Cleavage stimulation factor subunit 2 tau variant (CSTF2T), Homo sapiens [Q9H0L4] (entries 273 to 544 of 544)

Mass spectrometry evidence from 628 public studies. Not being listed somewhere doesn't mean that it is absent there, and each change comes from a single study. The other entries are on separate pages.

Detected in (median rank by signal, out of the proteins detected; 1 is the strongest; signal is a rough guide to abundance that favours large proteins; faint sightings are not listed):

  HFF-1 cells [no. 3000 of 7200 (2 studies, 2500 to 3500)]
  kidney tubular epithelial cells [no. 3400 of 9200 (1 study)]
  U1 cells (Homo sapiens with Human immunodeficiency virus 1) [no. 2900 of 6400 (1 study)]
  T cells [no. 2000 of 3000 (1 study)]
  SK-N-BE(2) cells (Homo sapiens with Human alphaherpesvirus 3) [no. 2700 of 5600 (1 study)]
  NCI-H1975 cells [no. 3200 of 7900 (1 study)]
  A1847 cells [no. 2400 of 4400 (1 study)]
  MDA-MB-415 cells [no. 2300 of 4000 (1 study)]
  NCI-H2030 cells [no. 2700 of 5600 (2 studies, 2500 to 3000)]
  glioblastoma cells [no. 3100 of 7200 (3 studies, 2200 to 3600)]
  CHME3 cells [no. 2300 of 3800 (1 study)]
  articular chondrocytes [no. 3200 of 7200 (1 study)]
  retinal pigment epithelium [no. 3200 of 7100 (1 study)]
  HCC1937 cells [no. 2400 of 4100 (1 study)]
  liver endothelial cells [no. 3500 of 8400 (1 study)]
  leukemic stem/progenitor cells [no. 3300 of 7800 (1 study)]
  A2780 cells [no. 3300 of 7600 (2 studies, 3000 to 3600)]
  iPSC-derived midbrain progenitor cells [no. 3100 of 6700 (1 study)]
  SaOS-2 cells [no. 2800 of 5400 (2 studies, 1000 to 4500)]
  Huh7 cells [no. 3300 of 7500 (8 studies, middle half 2200 to 3700)]
  iPSC-derived dopaminergic neurons [no. 3600 of 8800 (1 study)]
  pericytes (Homo sapiens with Severe acute respiratory syndrome coronavirus 2) [no. 3100 of 6500 (1 study)]
  OVCAR-3 cells [no. 3500 of 8700 (2 studies, 1900 to 5100)]
  Panc-1 cells [no. 3200 of 6800 (4 studies, 1600 to 4800)]
  imBMEP-A cells [no. 2300 of 3500 (1 study)]
  pancreatic neuroendocrine neoplasm [no. 3200 of 7000 (1 study)]
  HPAF-II cells [no. 2700 of 4900 (1 study)]
  HAP1 cells [no. 3100 of 6700 (6 studies, 2400 to 3600)]
  Caco-2 cells (Homo sapiens with Severe acute respiratory syndrome coronavirus 2) [no. 3000 of 5900 (2 studies)]
  MCF10A cells [no. 3300 of 7300 (4 studies, 2000 to 3900)]
  medulloblastoma tumor [no. 3500 of 8300 (1 study)]
  AMO-1 cells [no. 2800 of 5300 (1 study)]
  NCI-H929 cells [no. 3600 of 8500 (1 study)]
  pericytes (Homo sapiens with Human immunodeficiency virus 1 with Severe acute respiratory syndrome coronavirus 2) [no. 3100 of 6500 (1 study)]
  U251 cells [no. 3200 of 6600 (2 studies, 2600 to 3700)]
  Huh1 cells [no. 3000 of 5900 (2 studies, 1700 to 4300)]
  SNU-423 cells [no. 3200 of 6600 (1 study)]
  iPSC-derived neural cells [no. 3600 of 8300 (1 study)]
  Huh7 cells (Homo sapiens with SARS coronavirus) [no. 3200 of 6500 (1 study)]
  blood outgrowth endothelial cells [no. 3600 of 8300 (1 study)]
  skin fibroblasts [no. 2600 of 4300 (4 studies, 1700 to 4600)]
  HT-1080 cells [no. 3200 of 6200 (4 studies, 1900 to 4300)]
  hepatocytes [no. 2900 of 5100 (1 study)]
  SK-MEL-2 cells [no. 3300 of 6600 (1 study)]
  liver spheroids [no. 3100 of 5900 (1 study)]
  SeAx cells [no. 2400 of 3500 (1 study)]
  synovial fibroblasts [no. 3200 of 6000 (1 study)]
  telencephalic organoids [no. 3200 of 5900 (1 study)]
  endothelial colony forming cells [no. 3800 of 8300 (1 study)]
  liver sinusoidal endothelial cells [no. 3400 of 6800 (1 study)]
  iPSC-derived midbrain dopaminergic neurons [no. 3400 of 6800 (2 studies, 3100 to 3700)]
  U-937 cells [no. 3300 of 6400 (3 studies, 2200 to 4800)]
  Calu-3 cells [no. 3600 of 7400 (2 studies, 3300 to 3900)]
  iPSC-derived cardiomyocyte differentiation culture [no. 2700 of 4400 (1 study)]
  HCT116 cells [no. 3400 of 6500 (18 studies, middle half 2200 to 4000)]
  lung [no. 3900 of 8800 (3 studies, 1500 to 4400)]
  Jurkat cells [no. 3500 of 6800 (11 studies, middle half 2100 to 4000)]
  THP-1 cells (Homo sapiens with Semliki Forest virus) [no. 2900 of 4900 (1 study)]
  HBEC3-KT cells [no. 2900 of 4600 (1 study)]
  jejunal enterocytes [no. 3300 of 6200 (1 study)]
  LPS141 cells [no. 3500 of 6600 (1 study)]
  MCF7 and T47D cells [no. 3700 of 7400 (1 study)]
  myocardium [no. 3300 of 6000 (1 study)]
  iPSC-derived cardiomyocytes [no. 3500 of 6500 (3 studies, 2100 to 3900)]
  prefrontal cortex [no. 4000 of 8500 (1 study)]
  A549-ACE2 cells (Homo sapiens with Severe acute respiratory syndrome coronavirus 2) [no. 3300 of 5700 (1 study)]
  NCI-H292 cells [no. 3300 of 6000 (1 study)]
  blood neutrophils [no. 3000 of 4800 (2 studies, 2500 to 3500)]
  BJ-5ta cells [no. 3500 of 6400 (1 study)]
  hepatic stellate cells [no. 3500 of 6400 (1 study)]
  germinal vesicle oocytes [no. 3400 of 6000 (1 study)]
  skin organoid epidermis [no. 3700 of 7100 (1 study)]
  iPSC-derived neuronal cells [no. 3900 of 7600 (1 study)]
  A549-ACE2 cells (Homo sapiens with Severe acute respiratory syndrome-related coronavirus) [no. 3300 of 5700 (1 study)]
  bone marrow plasma cells [no. 3400 of 5900 (1 study)]
  DKFZ-BT40 cells [no. 3300 of 5600 (1 study)]
  bone marrow mesenchymal stromal cells [no. 3400 of 5800 (1 study)]
  stem cell-derived cerebral organoids [no. 3300 of 5600 (1 study)]
  AGS cells [no. 3300 of 5300 (3 studies, 3000 to 4200)]
  VCaP cells [no. 3800 of 7100 (1 study)]
  LX-2 cells [no. 3900 of 7300 (2 studies, 3300 to 4500)]
  pericytes [no. 3700 of 6500 (1 study)]
  EGI-1 cells [no. 3500 of 5800 (1 study)]
  cortical organoids [no. 3600 of 6100 (1 study)]
  Huh7 cells (Homo sapiens with Severe acute respiratory syndrome coronavirus 2) [no. 4000 of 7600 (1 study)]
  valve interstitial cells [no. 4000 of 7600 (1 study)]
  T-REx-293 cells [no. 3800 of 7100 (2 studies, 2600 to 5100)]
  prostate cancer organoids [no. 3900 of 7100 (1 study)]
  LNCaP AI cells [no. 3800 of 6700 (1 study)]
  A549-ACE2 cells [no. 3500 of 5700 (1 study)]
  tumor [no. 3700 of 6200 (1 study)]
  A375 cells [no. 4100 of 8000 (5 studies, 740 to 5600)]
  pancreatic cancer cells [no. 3600 of 5900 (2 studies, 2700 to 4400)]
  OVSAHO cells [no. 3300 of 5000 (1 study)]
  Calu-3 cells (Homo sapiens with Severe acute respiratory syndrome coronavirus 2) [no. 4000 of 7400 (3 studies, 3400 to 4700)]
  SK-N-BE(2) cells [no. 3800 of 6600 (2 studies, 2600 to 5000)]
  HFFF2 cells [no. 3900 of 6700 (1 study)]
  jejunal mucosa [no. 3800 of 6400 (1 study)]
  osteosarcoma cells [no. 4000 of 7100 (1 study)]
  dermal fibroblasts [no. 3600 of 5800 (3 studies, 1500 to 3800)]
  SNU-387 cells [no. 3800 of 6300 (2 studies, 3300 to 4300)]
  giant cell tumor of bone cells [no. 4000 of 7000 (1 study)]
  ovarian clear cell carcinoma cells [no. 3700 of 6100 (1 study)]
  mesangial cells [no. 4000 of 6800 (1 study)]
  IGROV1 cells [no. 3500 of 5200 (1 study)]
  soleus muscle [no. 3700 of 5800 (1 study)]
  pelvis bone marrow [no. 3600 of 5500 (1 study)]
  MRC-5 cells [no. 3700 of 5900 (1 study)]
  MRC-5 cells (Homo sapiens with Simian adenovirus Y25 with Severe acute respiratory syndrome coronavirus 2) [no. 3800 of 5900 (1 study)]
  patient-derived tumoroids [no. 4000 of 6600 (1 study)]
  iPSC-derived astrocytes [no. 4100 of 6900 (2 studies, 3400 to 4700)]
  enteroids [no. 3900 of 6300 (1 study)]
  OV231 cells [no. 4100 of 7200 (1 study)]
  DKFZ-BT66 cells [no. 3700 of 5700 (1 study)]
  SW620 cells [no. 4000 of 6800 (3 studies, 3700 to 4400)]
  HMy2.C1R cells [no. 4300 of 7700 (1 study)]
  293T cells [no. 4300 of 7600 (1 study)]
  iPSC-derived macrophages [no. 3600 of 5300 (3 studies, 2600 to 4300)]
  double-positive cells [no. 3800 of 5800 (1 study)]
  lung tumor [no. 3800 of 5900 (2 studies, 3200 to 4400)]
  SK-MEL-28 cells [no. 5200 of 11000 (1 study)]
  MDA-MB-231-LM2 cells [no. 3700 of 5600 (1 study)]
  293T cells (Homo sapiens with Severe acute respiratory syndrome coronavirus 2) [no. 4300 of 7600 (1 study)]
  OVCAR-8 cells [no. 4100 of 6600 (1 study)]
  neurons [no. 3800 of 5800 (1 study)]
  breast [no. 3900 of 5900 (1 study)]
  bone marrow mesenchymal stem cells [no. 4300 of 7100 (1 study)]
  DAOY cells [no. 4300 of 7000 (1 study)]
  cultured adipocytes [no. 4000 of 6000 (1 study)]
  Ishikawa cells [no. 4200 of 6800 (1 study)]
  iPSC-derived neurons [no. 4200 of 6600 (3 studies, 910 to 4200)]
  liver [no. 4000 of 6200 (2 studies, 3200 to 4900)]
  TIG-3 cells [no. 4300 of 6700 (1 study)]
  OECM-1 cells [no. 4300 of 6700 (1 study)]
  kidney [no. 4200 of 6400 (1 study)]
  cultured cancer cells [no. 4900 of 8300 (1 study)]
  colon goblet cells [no. 4400 of 6800 (1 study)]
  transplanted colon organoids [no. 4400 of 6700 (1 study)]
  WM239A cells [no. 4600 of 7200 (1 study)]
  choroid plexus organoids [no. 4300 of 6300 (1 study)]
  pancreatic tumor [no. 5000 of 8200 (2 studies, 4700 to 5200)]
  LS1034 cells [no. 4900 of 7900 (1 study)]
  exocrine pancreas [no. 4600 of 6700 (1 study)]
  synovial membrane [no. 4700 of 7000 (1 study)]
  MDA-MB-468 cells [no. 5900 of 11000 (1 study)]
  GSC456 glioblastoma stem cells [no. 4800 of 7000 (1 study)]
  OV81.2 cells [no. 5000 of 7200 (1 study)]
  LS180 cells [no. 6600 of 11000 (1 study)]
  SW1463 cells [no. 6000 of 8600 (1 study)]

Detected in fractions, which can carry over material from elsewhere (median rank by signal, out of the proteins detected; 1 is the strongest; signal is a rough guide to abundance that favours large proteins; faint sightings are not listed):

  REH cells, nucleus [no. 300 of 1400 (1 study)]
  HEK293T cells, SEC61b-positive ER membrane vesicles [no. 360 of 1700 (1 study)]
  fibroblasts, nucleus (Homo sapiens with Murine respirovirus) [no. 730 of 6600 (1 study)]
  fibroblasts, nucleus [no. 750 of 6600 (1 study)]
  Jurkat cells, nucleus [no. 480 of 1900 (1 study)]
  HEK293T cells, microsomes [no. 840 of 5600 (1 study)]
  HD-MB03 cells, nucleus [no. 630 of 2200 (1 study)]
  BEAS-2B cells, nucleus [no. 880 of 3600 (1 study)]
  BLaER1 cells, chromatin [no. 1100 of 4800 (1 study)]
  HEK293F cells, nucleus [no. 1200 of 5100 (1 study)]
  foreskin fibroblasts, nucleus [no. 1100 of 4500 (1 study)]
  HEK293 cells, Sarkosyl-soluble fraction [no. 980 of 3300 (1 study)]
  MDA-MB-231 cells, nucleus [no. 1300 of 4600 (1 study)]
  HEK293 cells, chromatin [no. 1300 of 4500 (1 study)]

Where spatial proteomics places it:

  nucleus [U2OS cells, NCI-H1568 cells, NCI-H1975 cells, Flp-In 293 cells, iNeurons]

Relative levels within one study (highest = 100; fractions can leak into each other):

  HCC1187 cells 100, LCC2 cells 90, BT-549 cells 71, SK-BR-3 cells 70, down to HCC70 cells 47
  T47D cells 100, SUM149PT cells 71, HCC38 cells 71, CAL-51 cells 69, down to HCC1143 cells 43
  embryoid bodies 100, induced pluripotent stem cells 88, foreskin fibroblasts 54
  Kasumi-1 cells 100, OCI-AML5 cells 91, MM1 cells 89, KG-1a cells 88, down to HL-60 cells 39
  A375 cells 100, RPMI-7951 cells 97, G-361 cells 83, SK-MEL-1 cells 62, down to SK-MEL-3 cells 47
  HPB-ALL cells 100, RPMI-8402 cells 77, MOLT-13 cells 75, NALL-1 cells 68, down to CCRF-SB cells 37
  induced pluripotent stem cells 100, HUVEC 30, iPSC-derived endothelial cells 19
  Hep3B cells 100, PH5CH hepatocytes 64, HLE cells 44, HLF cells 44, down to HuH-6 cells 20
  BLM cells 100, K562 cells 70, SK-MEL-2 cells 44, SK-MEL-147 cells 44, down to MCF7 cells 29
  SW1990 cells 100, MIA PaCa-2 cells 70, HPAC cells 68, Panc 10.05 cells 65, down to PANC-1 cells 34
  Hep3B cells 100, PH5CH cells 63, PH5CH-LTm cells 54, PH5CM-LTb1 cells 44, down to Huh-6 cells 21
  fractions of neural stem cells: nucleus 100, whole 42, cytosol 31
  fractions of HEK293T cells: whole 100, microsomes 79, REEP5-positive ER membrane vesicles 48

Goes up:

  PTGES3 CRISPRi knockdown vs control sgRNA, in human 22Rv1 prostate cancer cells expressing CRISPRi: 1.8-fold (n=3)
  24 h after induction vs uninduced, both DMSO vehicle, in chromatin fraction of human BLaER1 cells: 1.5-fold (n=3)
  neoplastic parenchyma vs histologically healthy acinar parenchyma, in microdissected parenchymal regions of pancreas from pancreatic ductal adenocarcinoma patients: 5.2-fold (n=9)
  heat shock vs control, in crude chromatin fraction of human HEK293 cells: 1.6-fold (n=3)
  Httex1 72Q vs Httex1 16Q, in urea-soluble insoluble fraction of human HEK293 cells transfected with huntingtin exon 1 constructs: 3.8-fold (n=3)
  Httex1 72Q-GFP vs GFP alone, in urea-soluble insoluble fraction of human HEK293 cells transfected with huntingtin exon 1 constructs: 2.5-fold (n=3)
  iPSC 201B7 vs parental dermal fibroblasts, in human induced pluripotent stem cells 201B7 vs human dermal fibroblasts HDF1388 in culture: 2-fold (n=3)
  passage 0 vs day 17 of differentiation, in human induced pluripotent stem cells differentiated into keratinocytes in culture: 1.6-fold (n=5)
  day 7 of differentiation vs day 0 iPSCs, in human Ff-I01 iPSCs differentiated into hepatocyte-like cells in 2D culture: 1.4-fold (n=3)
  activation for 6 h vs unstimulated, in human Jurkat T cells: 1.6-fold (n=3)
  hepatocellular carcinoma tumor vs adjacent non-tumor tissue, in liver tissue from patients with hepatocellular carcinoma: 2.7-fold (n=124)
  lung tumor vs normal tumor-adjacent tissue, in lung tissue of non-small cell lung cancer patients: 1.7-fold (n=25)
  IFNγ (250 U/ml, 48 h) vs untreated, in human MD55A3 melanoma cells: 2.1-fold (n=2)
  pancreatoblastoma vs normal, in formalin-fixed paraffin-embedded pancreas tissue from people: 2-fold (n=9)
  10 µM TBBPS vs DMSO (8 days), in in vitro differentiated human SGBS adipocytes: 1.6-fold (n=4)
  differentiated vs undifferentiated, wild type, in human SH-SY5Y neuroblastoma cells: 1.9-fold (n=3)

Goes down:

  PeS-9 (4 µM, 48 h) vs DMSO vehicle, in human 22Rv1 prostate cancer cells: 1.8-fold (n=3)
  22Rv1 prostate cancer cells vs benign RWPE-1 cells, both in MEM, in human 22Rv1 prostate cancer cells vs human RWPE-1 benign prostate epithelial cells: 1.6-fold (n=3)
  BT-549 triple-negative breast cancer cells vs non-tumorigenic MCF-10A cells, in human BT-549 breast cancer cells vs human MCF-10A breast epithelial cells: 1.5-fold (n=9)
  STBD1 siRNA knockdown vs control siRNA, in human clear cell renal cell carcinoma (ccRCC) cell line cells: 1.6-fold (n=3)
  differentiated cells vs stem cells, in differentiated epithelial cells of human colon organoids grown in vitro vs stem cells of human colon organoids grown in vitro: 1.8-fold (n=3)
  cortical organoids (IDMA medium) vs undifferentiated iPSCs, in 10-week cortical organoids differentiated from human induced pluripotent stem cells vs human induced pluripotent stem cells (UCLiOO017-A-1 line): 4.8-fold (n=3)
  cortical organoids (BrainPhys medium) vs undifferentiated iPSCs, in 10-week cortical organoids differentiated from human induced pluripotent stem cells vs human induced pluripotent stem cells (UCLiOO017-A-1 line): 8.5-fold (n=3)
  BRG1 knockout after 8 months vs early time point, in human HCT116 colorectal cancer cells: 1.7-fold (n=2)
  ATP5MG-tFT expression vs no fusion protein, in human HEK293 Flp-In T-REx cells: quantified only in no fusion (n=4)
  ATP5MG-tFT vs ILE-Deg-tFT expression, in human HEK293 Flp-In T-REx cells: quantified only in ILE-Deg-tFT (n=4)
  NDUFB10 knockout vs wild type, in human HEK293T cells: 1.6-fold (n=3)
  14 days on 3D PDMS scaffolds vs day 0, in CD34-positive hematopoietic stem cells from mobilized peripheral blood of healthy donors, expanded in vitro: 1.6-fold (n=4)
  day 11 vs day 7 of culture, in human hematopoietic stem cells cultured ex vivo: 3.4-fold (n=4)
  miR-940 overexpression vs control pre-miR transfection, in human HT-1080 fibrosarcoma cells: 1.5-fold (n=4)
  ionizing radiation-induced senescence vs proliferating cells, in human hTERT RPE-1 retinal pigment epithelial cells: 2.4-fold (n=4)
  Ngn2-induced neurons (18 days) vs hiPSCs, in human hiPSC-derived Ngn2-induced neurons vs human hiPSCs: 2.8-fold (n=2)
  day 7 of neuronal induction vs undifferentiated iPSCs, in human iPSC-derived cells carrying doxycycline-inducible NGN2, cultured feeder-free: 1.8-fold (n=3)
  day 14 of neuronal induction vs undifferentiated iPSCs, in human iPSC-derived cells carrying doxycycline-inducible NGN2, cultured feeder-free: 2.2-fold (n=3)
  day 60 vs day 5 of maturation, wild type, in human iPSC-derived cardiomyocytes: 3.9-fold (n=3)
  day 60 vs day 5 of maturation, cTnC D65A mutant, in human iPSC-derived cardiomyocytes: 17-fold (n=3)
  iPSC-derived endothelial cells (day 21) vs undifferentiated iPSCs, in human iPSC-derived endothelial cells vs human induced pluripotent stem cells: 5.1-fold (n=3)
  day 17 of differentiation vs day 0, in human induced pluripotent stem cells differentiated into keratinocytes in culture: 2.5-fold (n=5)
  day 21 of differentiation vs day 0 iPSCs, in human Ff-I01 iPSCs differentiated into hepatocyte-like cells in 2D culture: 1.5-fold (n=3)
  apical-out suspension culture vs Matrigel culture, both in differentiation medium for 6 days, in human jejunal enteroids derived from adult stem cells: 3.5-fold (n=4)
  imatinib-resistant ImR vs parental K562, both drug-free, in human K562 chronic myeloid leukemia cells and their imatinib-resistant derivative ImR: 1.3-fold (n=4)
  palbociclib (7 days) vs DMSO, in serum-containing medium, in human MDA-MB-231 breast cancer cells: 1.6-fold (n=2)
  palbociclib (7 days) vs DMSO, serum-free medium for the last 24 h, in human MDA-MB-231 breast cancer cells: 1.4-fold (n=3)
  palbociclib (7 days) vs DMSO, in serum-free culture medium of human MDA-MB-231 breast cancer cells: 1.3-fold (n=3)
  day 8 vs day 0 of neuronal induction, 2D culture, in human ReNcell neural stem cells differentiated into neurons: 1.4-fold (n=2)
  day 18 vs day 0 of neuronal induction, 2D culture, in human ReNcell neural stem cells differentiated into neurons: 1.8-fold (n=2)
  day 8 vs day 0 of neuronal induction, 3D culture, in human ReNcell neural stem cells differentiated into neurons: 1.3-fold (n=2)
  day 18 vs day 0 of neuronal induction, 3D culture, in human ReNcell neural stem cells differentiated into neurons: 1.6-fold (n=2)
  10 µM TBBPA vs DMSO (8 days), in in vitro differentiated human SGBS adipocytes: 1.9-fold (n=4)
  10 µM TCBPA vs DMSO (8 days), in in vitro differentiated human SGBS adipocytes: 1.5-fold (n=4)
  acidic pH 6.4 vs pH 7.4, both in hypoxia, in human SW1222 colorectal cancer cells: 1.6-fold (n=3)
  32 °C vs 37 °C in non-silencing control cells, in human U-2 OS osteosarcoma cells: quantified only in control 37 °C (n=4)
  aging vs control, in human WI-38 fibroblast cells: 1.5-fold

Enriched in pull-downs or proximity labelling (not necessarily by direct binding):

  modified AMANZI A RNA pull-down vs sense control RNA pull-down, in RNA pull-downs from nuclear extract of human cultured cells: 2.6-fold (n=3)
  BirA*-FLAG-HDLBP induced (doxycycline) vs uninduced, both with biotin, in streptavidin pull-downs of biotinylated proteins from human HEK293 Flp-In T-REx cells carrying BirA*-FLAG-HDLBP: quantified only in HDLBP BioID (n=2)
  BioID2-RPA1 pull-down vs parental cells without bait, untreated, in streptavidin pull-downs of biotinylated proteins from human HEK293 Flp-In T-REx cells: quantified only in RPA1 untreated (n=3)
  BioID2-RPA3 pull-down vs parental cells without bait, untreated, in streptavidin pull-downs of biotinylated proteins from human HEK293 Flp-In T-REx cells: quantified only in RPA3 untreated (n=3)
  BirA*Flag-tLT330 pull-down vs BirA*Flag alone, in streptavidin pull-downs from human HEK293 cells: 9.8-fold (n=3)
  BmTyr with Cu labeling vs untransfected, in human HEK293T cells, nucleus proximity-labeling samples: quantified only in BmTyr Cu (n=3)
  BirA*-LSD1 pull-down vs BirA*-NLS, in streptavidin pull-downs from human HEK293T cells transiently expressing BirA* fusion proteins: 2.5-fold (n=3)
  HDAC1-BirA* pull-down vs BirA*-NLS, in streptavidin pull-downs from human HEK293T cells transiently expressing BirA* fusion proteins: 2.5-fold (n=3)
  BirA*-CoREST1 pull-down vs BirA*-NLS, in streptavidin pull-downs from human HEK293T cells transiently expressing BirA* fusion proteins: 2.2-fold (n=3)
  BioID-Myc-EYA4 pull-down vs BioID-Myc alone, in streptavidin pull-downs of biotinylated proteins from human HEK293T cells expressing BioID-Myc constructs: 3.1-fold (n=4)
  TurboID-FOXN4 pull-down vs TurboID alone, in streptavidin pull-downs from human 293T cells expressing TurboID: 3-fold (n=3)
  TRMT112-BirA* pull-down vs BirA* alone, in BioID streptavidin pull-downs from human HEK293T cells: 3.7-fold (n=5)
  single-stranded DNA oligomer 033 pull-down vs beads only, in lysates of interferon-treated, differentiated HBV-replicating HepG2H1.3 cells, pulled down with streptavidin beads: 6.6-fold (n=4)
  single-stranded DNA oligomer 034 pull-down vs beads only, in lysates of interferon-treated, differentiated HBV-replicating HepG2H1.3 cells, pulled down with streptavidin beads: 5.3-fold (n=4)
  single-stranded DNA oligomer 035 pull-down vs beads only, in lysates of interferon-treated, differentiated HBV-replicating HepG2H1.3 cells, pulled down with streptavidin beads: 2.5-fold (n=4)
  double-stranded DNA oligomer 033 pull-down vs beads only, in lysates of interferon-treated, differentiated HBV-replicating HepG2H1.3 cells, pulled down with streptavidin beads: 2.7-fold (n=4)
  double-stranded DNA oligomer 034 pull-down vs beads only, in lysates of interferon-treated, differentiated HBV-replicating HepG2H1.3 cells, pulled down with streptavidin beads: 4.1-fold (n=4)
  anti-DCAF1 pull-down vs IgG pull-down, VPR08 (150)-treated cells, in immunoprecipitates from human JJN3 myeloma cells: 2.5-fold (n=3)
  anti-DCAF1 pull-down vs IgG pull-down, VPR08 (300)-treated cells, in immunoprecipitates from human JJN3 myeloma cells: 2.9-fold (n=3)
  NEAT1 probe pull-down vs control LINC00698 probe pull-down, Nutlin-3a-treated cells, in RNA affinity purifications with NEAT1 5' probes from nuclei of human MCF7 cells vs RNA affinity purifications with control LINC00698 probes from nuclei of human MCF7 cells: 8.1-fold (n=3)
  CXXC1 pull-down vs IgG control, in anti-IgG, anti-CXXC1 and anti-SETD1 immunoprecipitations from human multiple myeloma cells: 9.3-fold (n=4)
  anti-BOLL pull-down vs IgG control pull-down, in immunoprecipitates from oocyte-like cells differentiated from human H9 embryonic stem cells with BMP4 and BOLL overexpression: 3.8-fold (n=2)
  myc-BirA*-TLE1 proximity labelling vs myc-BirA* alone, in streptavidin pull-downs from human U2OS cells expressing myc-BirA* constructs: quantified only in TLE1 bait (n=2)

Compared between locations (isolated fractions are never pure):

  nucleus vs cytosol, resting cells, in Homo sapiens CD4+ T cells: 5-fold higher (n=3)
  nucleus vs cytoplasm in mock-infected cells, in Homo sapiens cultured cells: 9.8-fold higher (n=4)
  fibroblasts vs iPSCs, in Homo sapiens: 1.6-fold lower (n=3)
  nuclear vs cytoplasmic fraction, mock-infected, in Homo sapiens foreskin fibroblasts: 12-fold higher (n=3)
  nuclear fraction vs cytoplasmic fraction, in Homo sapiens HEK293F cells: 5.7-fold higher (n=4)
  HepG2 cells vs PH5CH hepatocytes, in Homo sapiens: 2.1-fold lower (n=3)
  HT-29 cells vs iPSCs, in Homo sapiens: 1.5-fold lower (n=3)
  Huh-7 Lunet hepatoma cells vs HEK293 cells, in Homo sapiens: 1.5-fold lower (n=4)
  HUVECs vs iPSCs, in Homo sapiens: 3.4-fold lower (n=3)
  30,000 g pellet vs 10,000 g pellet, in extracellular vesicles from conditioned medium of human Jurkat cells: 1.9-fold lower (n=3)
  nucleus vs whole cell input, in human neural stem cells: 2.3-fold higher (n=4)
  nucleus vs cytosol, in human neural stem cells: 3.2-fold higher (n=4)
  RKO cells vs iPSCs, in Homo sapiens: 1.6-fold lower (n=3)

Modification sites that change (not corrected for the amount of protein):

  K189 ubiquitylation (diGly remnant) (Q9H0L4): GCN2 knockout vs AAVS1 control, both treated with azacytidine (4 h), in human HAP1 cells: 2.6-fold lower (n=3)
  S563 phosphorylation (Q9H0L4): hypoxia and glucose deprivation vs normoxia and glucose-replete, in human T24 bladder cancer cells: 2.1-fold lower (n=3)
  T320 phosphorylation (Q9H0L4): 10% serum (10 min) vs untreated, in human BT-474 cells: 3.1-fold higher (n=4)
  T320 phosphorylation (Q9H0L4): 10% serum (10 min) vs untreated, in human DLD-1 cells: 7.7-fold higher (n=4)
  T320 phosphorylation (Q9H0L4): 10% serum (10 min) vs untreated, in human HaCaT cells: 6.1-fold higher (n=4)
  T320 phosphorylation (Q9H0L4): 10% serum (10 min) vs untreated, in human ML-1 cells: 4.5-fold higher (n=4)